Pseudomonas aeruginosa pssA – CDP-diacylglycerol--serine O-phosphatidyltransferase

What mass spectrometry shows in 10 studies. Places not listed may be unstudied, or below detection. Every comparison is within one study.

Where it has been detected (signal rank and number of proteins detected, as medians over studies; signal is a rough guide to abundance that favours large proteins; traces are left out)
  cultured cells (Pseudomonas aeruginosa with Pseudomonas phage phiKZ): rank 610 of 3000 (2 studies, 420 to 790)
  intracellular in epithelial cells (Pseudomonas aeruginosa with Homo sapiens): rank 1100 of 4200 (1 study)
  cultured cells: rank 1100 of 3100 (8 studies, middle half 940 to 1300)

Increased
  Pseudomonas aeruginosa clinical isolate LESB58 grown in cation-adjusted Mueller-Hinton broth | carbenicillin (4 h) vs untreated 4 h control | 1.9× (n=4)

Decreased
  Pseudomonas aeruginosa cultured in LB medium to early stationary phase | oxaborole-resistant mutant 5 vs wild type | quantified only in Wild type (n=4)
  Pseudomonas aeruginosa cultured in LB medium to early stationary phase | oxaborole-resistant mutant 11 vs wild type | 3.5× (n=4)